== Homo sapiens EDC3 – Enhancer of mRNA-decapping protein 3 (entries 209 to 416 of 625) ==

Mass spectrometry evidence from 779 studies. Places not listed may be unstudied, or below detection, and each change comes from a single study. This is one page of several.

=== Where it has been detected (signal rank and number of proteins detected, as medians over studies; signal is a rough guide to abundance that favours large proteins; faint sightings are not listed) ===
- OVCAR-3 cells	#3000 of 8700 (2 studies, 2400 to 3600)
- 143B cells	#2200 of 4500 (1 study)
- HMC3 cells	#2900 of 8100 (2 studies, 2700 to 3000)
- prostate tumor orthograft (Homo sapiens with Mus musculus)	#1800 of 3100 (1 study)
- H460 cells	#2600 of 6500 (1 study)
- trophectoderm-like cells	#3000 of 8600 (1 study)
- hTERT RPE-1 cells	#2700 of 7100 (3 studies, 2300 to 3700)
- MKL-1 cells (Homo sapiens with Merkel cell polyomavirus)	#2000 of 3900 (1 study)
- embryonic stem cells	#2700 of 7200 (5 studies, 2100 to 3500)
- cardiac organoids	#2300 of 5200 (2 studies, 2300 to 2400)
- telencephalic organoids	#2500 of 5900 (1 study)
- neural stem cells	#3000 of 8400 (2 studies, 2900 to 3000)
- MV4-11 cells	#2700 of 6700 (5 studies, 1200 to 3300)
- SUP-T1 cells	#1800 of 3100 (1 study)
- KARPAS-45 cells	#1900 of 3400 (1 study)
- stem cell-derived cerebral organoids	#2400 of 5600 (1 study)
- HK-2 cells (Homo sapiens with Severe acute respiratory syndrome coronavirus 2)	#2100 of 4300 (1 study)
- MEG-01 cells	#2800 of 7300 (2 studies, 2400 to 3100)
- cervical squamous cell carcinoma cells	#2600 of 6300 (1 study)
- Ishikawa cells	#2400 of 5400 (2 studies, 2300 to 2500)
- GAMG cells	#2700 of 7000 (2 studies, 2300 to 3100)
- melanoma	#2800 of 7400 (2 studies, 2300 to 3300)
- THP-1 cells	#2500 of 6000 (11 studies, middle half 1900 to 2700)
- HPAC cells	#2600 of 6100 (1 study)
- HFFF-TERT fibroblasts (Homo sapiens with human cytomegalovirus)	#2500 of 5800 (1 study)
- MCF-7 cells	#2700 of 6500 (18 studies, middle half 2400 to 2900)
- SW1463 cells	#3100 of 8600 (1 study)
- HCCLM3 cells	#2500 of 5800 (1 study)
- MAST109 cells	#3100 of 8700 (1 study)
- RPE1 cells	#2400 of 5100 (2 studies, 1900 to 2800)
- iPSC-derived cardiomyocytes	#2600 of 6400 (4 studies, 1800 to 3400)
- BT-549 cells	#2800 of 7000 (3 studies, 2400 to 2900)
- BT-474 cells	#2500 of 5800 (4 studies, 750 to 2900)
- naive T cells	#2400 of 5400 (1 study)
- IMR-32 cells	#1900 of 3200 (1 study)
- NLF cells	#2000 of 3600 (1 study)
- urothelial cells (Homo sapiens with BK polyomavirus)	#2900 of 7500 (1 study)
- MIA PaCa-2 cells	#2600 of 6100 (7 studies, 2200 to 3500)
- endothelial colony forming cells	#3100 of 8300 (1 study)
- osteosarcoma cells	#2800 of 7100 (1 study)
- PEER cells	#2000 of 3400 (1 study)
- HepG2 cells	#2800 of 7000 (16 studies, middle half 2500 to 2900)
- PSN1 cells	#3200 of 8900 (1 study)
- SK-N-SH cells	#2000 of 3300 (1 study)
- OVCAR-8 cells	#2700 of 6300 (2 studies, 2400 to 3000)
- pericytes (Homo sapiens with Severe acute respiratory syndrome coronavirus 2)	#2800 of 6500 (1 study)
- OMM2.5 cells	#2000 of 3400 (1 study)
- SUM159PT cells	#2600 of 5600 (5 studies, 2100 to 3000)
- choroid plexus organoids	#2700 of 6300 (1 study)
- intestinal organoid monolayers (Homo sapiens with microbial community)	#2700 of 6300 (1 study)
- SK-N-SH cells (Homo sapiens with Japanese encephalitis virus)	#1900 of 3200 (1 study)
- urothelial cells	#3000 of 7500 (1 study)
- LPS141 cells	#2800 of 6600 (1 study)
- leukemic stem/progenitor cells	#3000 of 7800 (1 study)
- CCRF-CEM cells	#2100 of 3600 (1 study)
- pericytes	#2800 of 6500 (1 study)
- DLD-1 cells	#2300 of 4600 (7 studies, 1300 to 3200)
- HT-1080 cells	#2400 of 5000 (5 studies, 2100 to 2700)
- pericytes (Homo sapiens with Human immunodeficiency virus 1 with Severe acute respiratory syndrome coronavirus 2)	#2800 of 6500 (1 study)
- iPSC-derived astrocytes (Homo sapiens with JC polyomavirus)	#3000 of 7600 (1 study)
- colorectal cancer organoids	#2700 of 6200 (3 studies, 480 to 3200)
- ovarian tumor	#3100 of 8100 (2 studies, 2800 to 3400)
- Huh7 cells (Homo sapiens with MERS coronavirus)	#2900 of 6900 (1 study)
- Burkitt lymphoma tumor	#2400 of 4900 (1 study)
- LUHMES cells	#2400 of 4700 (2 studies, 2200 to 2500)
- OCI-AML3 cells	#2200 of 4100 (3 studies, 1900 to 2500)
- mammary xenograft tumor (Homo sapiens with Mus musculus)	#3100 of 8100 (1 study)
- endothelial cells	#2300 of 4300 (1 study)
- skin tumor	#2800 of 6500 (1 study)
- dermal fibroblasts	#2700 of 5900 (5 studies, 760 to 4400)
- gastric cancer cell lines	#3000 of 7500 (1 study)
- synovial membrane	#2900 of 7000 (1 study)
- HFF-1 cells (Homo sapiens with Human betaherpesvirus 5)	#2500 of 5100 (1 study)
- MOLM-13 cells	#2700 of 5800 (3 studies, 2000 to 3200)
- KCNR cells	#3300 of 8700 (1 study)
- A549-ACE2 cells	#2500 of 5100 (3 studies, 1600 to 2900)
- EBC-1 cells	#2500 of 5000 (2 studies, 2000 to 3000)
- MD55A3 cells	#3100 of 7700 (1 study)
- SW1990 cells	#2900 of 7000 (1 study)
- KYSE-270 cells	#3200 of 8300 (1 study)
- NCI-H1975 cells	#3100 of 7900 (1 study)
- HPB-ALL cells	#2000 of 3200 (1 study)
- T47D cells	#2600 of 5600 (5 studies, 2300 to 3000)
- CHLA-266 cells	#1900 of 2700 (1 study)
- BE(2)-C cells	#2600 of 5400 (2 studies, 2400 to 2800)
- P12-ICHIKAWA cells	#2000 of 3300 (1 study)
- tumor pericytes	#2700 of 5600 (1 study)
- HCT-15 cells	#2700 of 5900 (2 studies, 2100 to 3300)
- bone marrow mesenchymal stem cells	#2600 of 5500 (2 studies, 2600 to 2700)
- NCH82 cells	#1800 of 2600 (1 study)
- foreskin fibroblasts	#3000 of 7200 (1 study)
- NBL-S cells	#2200 of 3900 (1 study)
- NALM-6 cells	#3200 of 8100 (1 study)
- Ramos cells	#2700 of 5500 (4 studies, 2300 to 2900)
- pancreatic duct-like organoids	#2600 of 5200 (2 studies, 2300 to 2900)
- LOUCY cells	#2200 of 3600 (1 study)
- iPSC-derived cardiomyocyte differentiation culture	#2400 of 4400 (1 study)
- KM12 cells	#2700 of 5500 (2 studies, 2600 to 2700)
- adipose-derived stem cells	#2000 of 3100 (1 study)
- Hs 578T cells	#2700 of 5600 (2 studies, 2600 to 2800)
- bronchoalveolar lavage fluid	#2400 of 4600 (1 study)
- cytotrophoblast progenitor cells	#1900 of 2900 (1 study)
- colorectal tumor	#3300 of 8000 (2 studies, 1700 to 4800)
- kidney tubular epithelial cells	#3500 of 9200 (1 study)
- ovarian clear cell carcinoma cells	#2800 of 6100 (1 study)
- TT cells	#3300 of 8100 (1 study)
- neuroblastoma cells	#2200 of 3800 (1 study)
- COR-L24 cells	#3400 of 8500 (1 study)
- A549 cells (Homo sapiens with Human adenovirus C serotype 5)	#2700 of 5600 (1 study)
- cancer-associated fibroblasts	#3000 of 6700 (2 studies, 2400 to 3600)
- skin	#2600 of 5200 (1 study)
- HFFF2 cells	#3000 of 6700 (1 study)
- diffuse intrinsic pontine glioma cells	#2300 of 3800 (1 study)
- Calu-3 cells	#3200 of 7400 (2 studies, 3000 to 3300)
- naive pluripotent stem cells	#2400 of 4300 (1 study)
- KMS-34 cells	#2500 of 4700 (1 study)
- bladder cancer cell lines	#2600 of 4900 (1 study)
- renal proximal tubular epithelial cells	#3200 of 7500 (1 study)
- LNCaP cells	#2900 of 6300 (5 studies, 1700 to 3600)
- pancreatic cancer cells	#2900 of 6300 (3 studies, 2600 to 3100)
- MDA-MB-468 cells	#3000 of 6700 (3 studies, 2800 to 3100)
- HUVEC	#3200 of 7500 (4 studies, 900 to 3800)
- peripheral blood leukocytes	#2400 of 4100 (1 study)
- keratinocytes	#2400 of 4200 (3 studies, 2000 to 2500)
- luminal progenitor cells	#2800 of 5800 (1 study)
- MOLT-16 cells	#2200 of 3400 (1 study)
- renal proximal tubular epithelial cells (Homo sapiens with BK polyomavirus)	#3200 of 7500 (1 study)
- subcutaneous adipose tissue	#2300 of 3900 (1 study)
- PNT1A cells	#2700 of 5300 (1 study)
- skin fibroblasts	#2500 of 4500 (5 studies, 640 to 4300)
- SK-BR-3 cells	#2800 of 5700 (2 studies, 2400 to 3200)
- U251 cells	#3100 of 6600 (2 studies, 2700 to 3400)
- soleus muscle	#2900 of 5800 (1 study)
- memory T cells	#2800 of 5500 (1 study)
- HSB-2 cells	#2200 of 3300 (1 study)
- WPMY-1 cells	#2100 of 3100 (1 study)
- AGS cells	#2800 of 5300 (3 studies, 2400 to 2900)
- AsPC-1 cells	#3100 of 6700 (1 study)
- prostate cancer cells	#3500 of 8400 (2 studies, 3000 to 4000)
- NCI-H292 cells	#3000 of 6000 (1 study)
- intermediate monocytes	#2500 of 4100 (1 study)
- ECRF24 cells	#2200 of 3300 (1 study)
- pancreatic stellate cells	#2500 of 4200 (1 study)
- skin organoid epidermis	#3200 of 7100 (1 study)
- trophoblast stem cells	#2800 of 5200 (2 studies, 2400 to 3100)
- MDA-MB-231 cells	#2900 of 5700 (21 studies, middle half 2200 to 3300)
- brain	#3100 of 6300 (1 study)
- A549 cells	#3300 of 7300 (18 studies, middle half 2600 to 4100)
- ERα-CALUX cells	#2600 of 4700 (1 study)
- MDA-MB-231-LM2 cells	#2900 of 5600 (1 study)
- transplanted colon organoids	#3200 of 6700 (1 study)
- MDA-MB-415 cells	#2500 of 4000 (1 study)
- midbrain organoids	#2600 of 4400 (2 studies, 1700 to 3500)
- BLM cells	#3400 of 7700 (1 study)
- CHME3 cells	#2400 of 3800 (1 study)
- cultured cancer cells	#3500 of 8300 (1 study)
- UM-UC-3 cells	#2800 of 5200 (1 study)
- RCC4 cells	#3100 of 6300 (1 study)
- glioma stem cells	#3600 of 8500 (2 studies, 2700 to 4500)
- ARPE-19 cells	#3600 of 8300 (1 study)
- imBMEP-A cells	#2300 of 3500 (1 study)
- colon cancer cells	#3100 of 6100 (1 study)
- MCF10A cells	#3300 of 7200 (5 studies, 2900 to 4400)
- esophagus	#3100 of 6000 (1 study)
- bone marrow mesenchymal stromal cells	#3000 of 5800 (1 study)
- stem cell-derived islets	#2700 of 4700 (1 study)
- lung	#3900 of 9800 (2 studies, 3800 to 4100)
- dermal lymphatic endothelial cells	#2700 of 4600 (1 study)
- NCI-H2030 cells	#3000 of 5600 (2 studies, 2500 to 3400)
- pancreatic neuroendocrine neoplasm	#3300 of 7000 (1 study)
- NCI-H660 cells	#3900 of 9500 (1 study)
- H4 cells	#2900 of 5100 (1 study)
- Caco-2 cells	#2900 of 5200 (5 studies, 1900 to 3600)
- CD8+ CAR-T cells	#3200 of 6400 (1 study)
- valve interstitial cells	#3500 of 7600 (1 study)
- bronchial epithelial cells	#3000 of 5500 (1 study)
- DAOY cells	#3100 of 5900 (2 studies, 2700 to 3500)
- HBEC3-KT cells	#2700 of 4600 (1 study)
- osteoblasts	#3400 of 7100 (1 study)
- A549 cells (Homo sapiens with Severe acute respiratory syndrome coronavirus 2)	#3100 of 6000 (2 studies)
- A375R cells	#3000 of 5600 (1 study)
- A549-hACE2 cells (Homo sapiens with Severe acute respiratory syndrome coronavirus 2)	#3300 of 6700 (1 study)
- OECM-1 cells	#3300 of 6700 (1 study)
- HFF-1 cells	#3500 of 7200 (2 studies, 2900 to 4000)
- umbilical vein endothelial cells	#3100 of 5900 (3 studies, 2700 to 3300)
- THP-1 macrophages	#3100 of 5500 (5 studies, 1900 to 3600)
- lung adenocarcinoma cells	#3500 of 7100 (2 studies, 1800 to 5100)
- peripheral blood leukemia cells	#3100 of 5600 (2 studies)
- 22Rv1 cells	#3000 of 5200 (7 studies, 1700 to 3500)
- articular chondrocytes	#3500 of 7200 (1 study)
- iPSC-derived midbrain dopaminergic neurons	#3400 of 6800 (2 studies, 2700 to 4100)
- iPSC-derived endothelial cells	#3400 of 6700 (1 study)
- monocyte-derived macrophages	#3200 of 5800 (2 studies, 2800 to 3500)
- acute myeloid leukemia cells	#2700 of 4300 (1 study)
- SK-N-BE(2)-C cells	#2900 of 4700 (1 study)
- bronchial epithelial cells (Homo sapiens with Severe acute respiratory syndrome coronavirus 2)	#3000 of 5400 (1 study)
- gingival fibroblasts (Homo sapiens with Human alphaherpesvirus 1)	#3000 of 5200 (1 study)
- WaGa cells (Homo sapiens with Merkel cell polyomavirus)	#2700 of 4200 (1 study)
- HD-MB03 cells	#2800 of 4300 (2 studies, 2000 to 3500)
- CD4+CCR6+ T cells	#3000 of 5000 (1 study)
- SiHa cells (Homo sapiens with Human papillomavirus type 16)	#2600 of 3900 (1 study)
- A549-hACE2 cells	#3500 of 6700 (1 study)
- AMO-1 cells	#3100 of 5300 (1 study)
- hippocampal graft (Homo sapiens with Mus musculus)	#3700 of 7600 (1 study)
- lung microvascular endothelial cells	#2900 of 4600 (1 study)
- SCC13 cells	#2800 of 4400 (1 study)
- bronchial epithelial cells (Homo sapiens with Severe acute respiratory syndrome-related coronavirus)	#3200 of 5400 (1 study)
- A1847 cells	#2800 of 4400 (1 study)